# Actinomycin D treatment of resting mouse effector cytotoxic T lymphocytes

OT-I effector cytotoxic T lymphocytes were treated for 4 h with actinomycin D, which intercalates into DNA and blocks RNA polymerase-driven transcription, or with DMSO vehicle, without TCR stimulation. Because existing mRNAs and proteins persist, only proteins with short-lived transcripts or rapid turnover are expected to fall within this time.

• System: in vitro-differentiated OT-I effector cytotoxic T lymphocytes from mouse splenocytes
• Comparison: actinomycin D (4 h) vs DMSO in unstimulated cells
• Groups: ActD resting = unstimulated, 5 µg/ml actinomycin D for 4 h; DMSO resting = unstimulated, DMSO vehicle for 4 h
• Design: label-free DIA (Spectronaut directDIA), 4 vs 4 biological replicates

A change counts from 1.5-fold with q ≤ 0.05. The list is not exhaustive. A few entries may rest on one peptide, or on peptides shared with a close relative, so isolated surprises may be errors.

Of 6726 proteins compared, 5 were higher and 6 lower in “ActD resting” than in “DMSO resting”.

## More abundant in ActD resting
gene,protein_name,fold,consistent_replicates,q
Atg13,Autophagy-related protein 13,12×,4/4,0.05
Gng2,Guanine nucleotide-binding protein G(I)/G(S)/G(O) subunit gamma-2,4.8×,4/4,0.05
Lcmt1,Leucine carboxyl methyltransferase 1,2.2×,4/4,0.04
Gale,UDP-glucose 4-epimerase,2.2×,4/4,0.03
Tmem256,Transmembrane protein 256,2×,4/4,0.04

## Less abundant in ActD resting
gene,protein,fold,consistent_replicates,q
Arl4c,ADP-ribosylation factor-like protein 4C,8.2×,3/3,0.03
Chtop,Chromatin target of PRMT1 protein,3.5×,4/4,0.01
Eef1a2,Elongation factor 1-alpha 2,2.9×,4/4,0.01
Upf2,Regulator of nonsense transcripts 2,2.8×,4/4,0.03
Poldip3,Polymerase delta-interacting protein 3,2.6×,4/4,0.03
Hspa1a,Heat shock 70 kDa protein 1A,2.5×,4/4,0.05

Few proteins change in unstimulated cells. The inducible chaperone HSP70 (Hspa1a) and the small GTPase ARL4C fall, as would be expected for proteins whose expression depends on ongoing transcription. Most of the proteome is stable over 4 h of transcription blockade.